== 60S ribosomal protein L28 (rpl28), Xenopus tropicalis ==

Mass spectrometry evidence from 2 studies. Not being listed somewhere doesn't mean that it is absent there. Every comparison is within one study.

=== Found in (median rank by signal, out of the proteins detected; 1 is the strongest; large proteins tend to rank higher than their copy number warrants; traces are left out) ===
• embryo  no. 460 of 1900 (1 study)
• back skin  no. 670 of 2100 (1 study)
• toe tip  no. 750 of 2300 (1 study)
• toe tip with claw  no. 720 of 2100 (1 study)